**Homo sapiens PKN1 – Serine/threonine-protein kinase N1 [Q16512] (entries 1 to 211 of 635)**

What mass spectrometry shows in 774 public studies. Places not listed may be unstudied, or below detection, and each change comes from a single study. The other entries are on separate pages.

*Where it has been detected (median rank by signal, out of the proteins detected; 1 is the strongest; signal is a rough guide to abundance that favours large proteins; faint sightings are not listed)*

- EA.hy926 cells [#740 of 7900 (2 studies, 690 to 790)]
- B cells [#630 of 4900 (2 studies, 500 to 750)]
- 3D bone model [#530 of 3300 (1 study)]
- aortic smooth muscle cells [#720 of 5300 (1 study)]
- NALM-6 cells [#1000 of 8100 (1 study)]
- Kasumi-1 cells [#790 of 4500 (3 studies, 570 to 1600)]
- UT-7 cells [#900 of 5900 (1 study)]
- NCI-H929 cells [#1100 of 8500 (1 study)]
- CD4+CCR6+ T cells [#880 of 5000 (1 study)]
- pelvis [#930 of 5400 (1 study)]
- vertebra [#980 of 5700 (1 study)]
- KG-1a cells [#1000 of 6000 (1 study)]
- HMy2.C1R cells [#1200 of 7700 (1 study)]
- GSC456 glioblastoma stem cells [#1100 of 7000 (1 study)]
- T-ALL cells [#1200 of 7500 (1 study)]
- macrophages [#850 of 3900 (1 study)]
- TEX cells [#1200 of 6800 (1 study)]
- HEL92.1.7 cells [#1100 of 5800 (1 study)]
- blood neutrophils [#890 of 3800 (9 studies, middle half 820 to 1100)]
- CD4+ T cells [#1100 of 5300 (2 studies, 930 to 1200)]
- OCI-Ly1 cells [#1300 of 7900 (1 study)]
- LM2 cells [#1300 of 7400 (1 study)]
- SKM-1 cells [#1200 of 6000 (1 study)]
- KBM-7 cells [#1300 of 7500 (1 study)]
- LNCaP AI cells [#1300 of 6700 (1 study)]
- U1 cells (Homo sapiens with Human immunodeficiency virus 1) [#1300 of 6400 (1 study)]
- low-grade serous ovarian cancer cells [#930 of 3400 (1 study)]
- OCI-AML5 cells [#1200 of 5900 (1 study)]
- pleura [#1200 of 5500 (1 study)]
- CD34+ hematopoietic stem/progenitor cells [#1400 of 7000 (1 study)]
- MOLT-4 cells [#1200 of 5600 (2 studies, 1100 to 1400)]
- QBI-293 cells [#1400 of 7000 (1 study)]
- MV4-11 cells [#1300 of 6300 (6 studies, 790 to 2000)]
- memory T cells [#1200 of 5500 (1 study)]
- SW1990 cells [#1400 of 7000 (1 study)]
- iPSC-derived microglia [#1400 of 6500 (3 studies, 880 to 1800)]
- kidney tubular epithelial cells [#1600 of 9200 (1 study)]
- THP-1 macrophages (Homo sapiens with Vaccinia virus) [#1500 of 7200 (1 study)]
- EOL-1 cells [#1300 of 5900 (1 study)]
- mesangial cells [#1500 of 6800 (1 study)]
- naive T cells [#1300 of 5400 (1 study)]
- regulatory T cells [#990 of 3100 (1 study)]
- KG-1 cells [#1400 of 6000 (1 study)]
- VL-17A cells [#1400 of 6100 (1 study)]
- peripheral blood mononuclear cells [#1400 of 5900 (5 studies, 900 to 2200)]
- endothelial cells [#1200 of 4300 (1 study)]
- RC-K8 cells [#1600 of 7800 (1 study)]
- HEK293A cells [#1200 of 4400 (1 study)]
- activated CD4+ T cells [#1100 of 3400 (1 study)]
- conventional CD4+ T cells [#1000 of 3000 (1 study)]
- skin-derived mast cells [#1200 of 4100 (1 study)]
- blood platelets [#1100 of 3200 (3 studies, 820 to 1100)]
- THP-1 cells (Homo sapiens with Semliki Forest virus) [#1300 of 4900 (1 study)]
- lung endothelial cells [#1800 of 8500 (1 study)]
- oral squamous cell carcinoma [#1300 of 4600 (1 study)]
- SW480 and SW620 cells [#1200 of 3700 (1 study)]
- SET-2 cells [#1500 of 5900 (1 study)]
- neutrophils [#1100 of 3100 (4 studies, 790 to 1600)]
- luminal progenitor cells [#1500 of 5800 (1 study)]
- foreskin fibroblasts [#1700 of 7200 (1 study)]
- brain endothelial cells [#1800 of 8500 (1 study)]
- vertebra bone marrow [#1500 of 5400 (1 study)]
- kidney endothelial cells [#1800 of 8500 (1 study)]
- lymphoma cell lines [#1900 of 9100 (1 study)]
- tonsil [#1400 of 5000 (1 study)]
- dermal lymphatic endothelial cells [#1400 of 4600 (1 study)]
- MCF7 and T47D cells [#1800 of 7400 (1 study)]
- AML cells [#1600 of 5800 (4 studies, 1200 to 2200)]
- NCI-H660 cells [#2000 of 9500 (1 study)]
- U937 cells [#1500 of 5400 (6 studies, 980 to 2000)]
- low-density neutrophils [#1200 of 3200 (1 study)]
- CHP-212 cells [#920 of 1900 (1 study)]
- Jurkat cells [#1600 of 5900 (16 studies, middle half 1300 to 1900)]
- lung microvascular endothelial cells [#1400 of 4600 (1 study)]
- OCI-AML3 cells [#1400 of 4300 (3 studies, 1400 to 2800)]
- tumor [#1700 of 6200 (1 study)]
- Mono-Mac-6 cells [#1700 of 6000 (1 study)]
- MEG-01 cells [#1800 of 7300 (2 studies)]
- PL-21 cells [#1600 of 5700 (1 study)]
- JJN-3 cells [#2000 of 8400 (1 study)]
- CD3+ T cells [#1200 of 3100 (1 study)]
- ME-1 cells [#1700 of 5800 (1 study)]
- THP-1 cells [#1500 of 4600 (18 studies, middle half 980 to 1900)]
- DKFZ-BT66 cells [#1700 of 5700 (1 study)]
- cardiac endothelial cells [#2000 of 8400 (1 study)]
- blood outgrowth endothelial cells [#2000 of 8300 (1 study)]
- SD-1 cells [#1700 of 5700 (1 study)]
- NB1 cells [#2000 of 8300 (2 studies, 1900 to 2200)]
- glioblastoma cells [#1900 of 7200 (3 studies, 1500 to 2200)]
- giant cell tumor of bone cells [#1900 of 7000 (1 study)]
- MOLM-13 cells [#1600 of 4800 (4 studies, 1000 to 1900)]
- medulloblastoma tumor [#2100 of 8300 (1 study)]
- platelets [#1300 of 3500 (5 studies, 960 to 1500)]
- liver sinusoidal endothelial cells [#1900 of 6800 (1 study)]
- SNU-C5 cells (Homo sapiens with Escherichia coli) [#2200 of 9100 (1 study)]
- OVSAHO cells [#1600 of 5000 (1 study)]
- LNCaP cells [#1800 of 6100 (6 studies, 900 to 3300)]
- aortic endothelial cells [#1800 of 6100 (2 studies, 1700 to 1900)]
- OCI-AML2 cells [#1700 of 5200 (2 studies, 1400 to 1900)]
- HUVEC [#1800 of 6300 (6 studies, 1000 to 2400)]
- liver endothelial cells [#2100 of 8400 (1 study)]
- MFM223 and MDA-MB-231 cells [#1900 of 6900 (1 study)]
- EGI-1 cells [#1800 of 5800 (1 study)]
- MM6 cells [#1800 of 5900 (1 study)]
- pancreatic neuroendocrine neoplasm [#1900 of 7000 (1 study)]
- RS4;11 cells [#1800 of 5800 (1 study)]
- THP-1 macrophages [#1600 of 4800 (8 studies, middle half 1300 to 2000)]
- carotid atherosclerotic plaque [#1500 of 4400 (1 study)]
- Flp-In T-REx 293 cells [#2100 of 8300 (1 study)]
- induced regulatory T cells [#1400 of 3500 (1 study)]
- ML-2 cells [#1800 of 5800 (1 study)]
- brain microvascular endothelial cells [#1600 of 4900 (5 studies, 1600 to 1900)]
- mature monocyte-derived dendritic cells [#1500 of 3800 (1 study)]
- cholangiocytes [#2000 of 7500 (1 study)]
- monocytes [#1300 of 2900 (4 studies, 1000 to 1700)]
- iPSC-derived dopaminergic neurons [#2200 of 8800 (1 study)]
- CD4+ CAR-T cells [#1700 of 5100 (1 study)]
- iPSC-derived retinal pigment epithelium [#2100 of 7600 (1 study)]
- hTERT RPE-1 cells [#2100 of 7800 (2 studies, 1600 to 2700)]
- Ramos cells [#1800 of 5500 (4 studies, 1300 to 2400)]
- embryoid bodies [#2000 of 7200 (1 study)]
- PLB-985 cells [#1900 of 5900 (1 study)]
- peripheral blood AML blasts [#1800 of 5500 (1 study)]
- SNU-C5 cells [#2200 of 8000 (1 study)]
- low-grade serous ovarian carcinoma cell lines [#1800 of 5500 (1 study)]
- synovial membrane [#2000 of 7000 (1 study)]
- K562 cells [#1900 of 5900 (24 studies, middle half 1400 to 2400)]
- Panc 10.05 cells [#1800 of 5500 (1 study)]
- HL-60 cells [#1800 of 5500 (4 studies, 1100 to 2000)]
- leukemic stem/progenitor cells [#2200 of 7800 (1 study)]
- T2 cells [#1700 of 4700 (1 study)]
- CD8+ T cells [#1300 of 2600 (3 studies, 1200 to 1900)]
- decidua [#1100 of 1900 (1 study)]
- skeletal muscle fibers [#1400 of 3200 (1 study)]
- mammary xenograft tumor (Homo sapiens with Mus musculus) [#2300 of 8100 (1 study)]
- Flp-In 293 cells [#2200 of 7700 (1 study)]
- mature monocyte-derived dendritic cells (Homo sapiens with human herpesvirus 1) [#1500 of 3800 (1 study)]
- A549 cells (Homo sapiens with Severe acute respiratory syndrome coronavirus 2) [#1900 of 6000 (2 studies, 1900 to 2000)]
- spleen [#1400 of 3200 (1 study)]
- NB4 cells [#1800 of 4900 (2 studies, 1200 to 2400)]
- embryonic stem cells [#2200 of 7200 (5 studies, 1200 to 3800)]
- HFFF2 cells [#2100 of 6700 (1 study)]
- SEM cells [#2300 of 8100 (1 study)]
- mobilized peripheral blood CD34+ cells [#2300 of 8300 (1 study)]
- RD cells [#2300 of 7700 (2 studies, 1800 to 2800)]
- monocyte-derived mature dendritic cells [#1600 of 3900 (1 study)]
- gingival crevicular fluid (Homo sapiens with microbial community) [#1300 of 2500 (1 study)]
- endothelial colony forming cells [#2400 of 8300 (1 study)]
- bone marrow [#1600 of 3800 (2 studies, 1300 to 2000)]
- MD55A3 cells [#2300 of 7700 (1 study)]
- JeKo-1 cells [#2000 of 5500 (1 study)]
- BT-474 cells [#2000 of 5800 (4 studies, 2000 to 2100)]
- mesenchymal stem cells [#2200 of 6900 (2 studies, 2200 to 2300)]
- monocyte-derived mature dendritic cells (Homo sapiens with Human alphaherpesvirus 1) [#1700 of 3900 (1 study)]
- mature monocyte-derived dendritic cells (Homo sapiens with human herpesvirus 2) [#1700 of 3800 (1 study)]
- monocyte-derived mature dendritic cells (Homo sapiens with Human alphaherpesvirus 2) [#1700 of 3900 (1 study)]
- RPE1 cells [#1800 of 4600 (3 studies, 1800 to 1900)]
- blood [#1600 of 3400 (1 study)]
- breast tumor [#2100 of 5800 (2 studies, 2000 to 2100)]
- pancreatic tumor [#2500 of 8200 (2 studies, 1700 to 3300)]
- colorectal tumor [#2500 of 8000 (2 studies, 330 to 4600)]
- P12-ICHIKAWA cells [#1600 of 3300 (1 study)]
- WM-266-4 cells [#1400 of 2500 (1 study)]
- AML blasts [#2100 of 5800 (2 studies)]
- olfactory neuroepithelial cells [#1500 of 2900 (1 study)]
- monocytes (Homo sapiens with Zika virus) [#1500 of 2800 (1 study)]
- skull [#1800 of 4200 (2 studies, 1400 to 2300)]
- stem cell-derived cerebral organoids [#2100 of 5600 (1 study)]
- HSB-2 cells [#1600 of 3300 (1 study)]
- monocyte-derived macrophages [#2100 of 5700 (7 studies, 1500 to 4000)]
- ARPE-19 cells [#2300 of 6600 (2 studies, 2100 to 2400)]
- cancer-associated fibroblasts [#2300 of 6700 (2 studies, 1600 to 3000)]
- 1321N1 cells [#2900 of 11000 (1 study)]
- HEK293 Flp-In cells [#2600 of 8400 (1 study)]
- LOUCY cells [#1700 of 3600 (1 study)]
- CCRF-CEM cells [#1700 of 3600 (1 study)]
- T cells [#1700 of 3700 (7 studies, 1200 to 2000)]
- pelvis bone marrow [#2100 of 5500 (1 study)]
- HAP1 cells [#2400 of 7100 (9 studies, middle half 2100 to 3500)]
- MDA-MB-231-LM2 cells [#2100 of 5600 (1 study)]
- intermediate monocytes [#1800 of 4100 (1 study)]
- MM.1S cells [#2200 of 5900 (7 studies, 1100 to 2700)]
- HT-1080 cells [#2600 of 8200 (3 studies, 2500 to 3200)]
- sputum [#1500 of 2600 (1 study)]
- placenta barrier model [#2400 of 7000 (1 study)]
- pancreas [#2100 of 5400 (2 studies, 1600 to 2700)]
- neural stem cells [#2700 of 8400 (2 studies, 770 to 4600)]
- H9 embryonic stem cells [#2000 of 4600 (1 study)]
- KARPAS-45 cells [#1700 of 3400 (1 study)]
- OPM-2 cells [#2600 of 8100 (1 study)]
- induced neurons [#2600 of 7600 (3 studies, 1600 to 3000)]
- bronchoalveolar lavage fluid [#2000 of 4600 (1 study)]
- MOLT-16 cells [#1700 of 3400 (1 study)]
- glioma stem cells [#2800 of 8500 (2 studies, 2000 to 3500)]
- bone marrow stromal stem cells [#1800 of 3700 (1 study)]
- skull bone marrow [#2000 of 4300 (1 study)]
- WM239A cells [#2500 of 7200 (1 study)]
- renal proximal tubular epithelial cells [#2600 of 7500 (1 study)]
- monocyte-derived dendritic cells [#1400 of 2100 (1 study)]
- MDA-MB-231 cells [#2300 of 5700 (21 studies, middle half 1500 to 2600)]
- A549 cells (Homo sapiens with Simian adenovirus Y25 with Severe acute respiratory syndrome coronavirus 2) [#2400 of 6400 (1 study)]
- renal proximal tubular epithelial cells (Homo sapiens with BK polyomavirus) [#2600 of 7500 (1 study)]
- SH-SY5Y cells [#2600 of 7500 (11 studies, middle half 2200 to 3000)]
- HEK293 cells [#2500 of 6900 (35 studies, middle half 2100 to 3400)]
- MUTZ-3 cells [#2000 of 4200 (1 study)]
- A1847 cells [#2000 of 4400 (1 study)]
- chronic lymphocytic leukemia cells [#1900 of 3800 (3 studies, 1700 to 2500)]
- lung [#2800 of 8800 (3 studies, 2200 to 3300)]
- A549 cells (Homo sapiens with Influenza B virus) [#2200 of 5300 (1 study)]
- umbilical vein endothelial cells [#2300 of 5600 (4 studies, 2000 to 2700)]
- CD8+ T cell clones [#1600 of 2800 (1 study)]